**EML1 – Uncharacterized protein in Cavia porcellus**

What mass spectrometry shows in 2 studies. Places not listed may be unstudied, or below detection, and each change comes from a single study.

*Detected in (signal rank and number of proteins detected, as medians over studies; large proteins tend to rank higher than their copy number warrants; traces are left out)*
retina [rank 2000 of 6600 (1 study)]
choroid [rank 2200 of 6700 (1 study)]
sclera [rank 3200 of 6100 (1 study)]

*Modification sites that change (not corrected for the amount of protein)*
S174 phosphorylation (XP_005000553.2): left ventricle free wall of guinea pig hearts; aortic constriction plus isoproterenol heart failure vs sham control: 1.4-fold lower (n=4)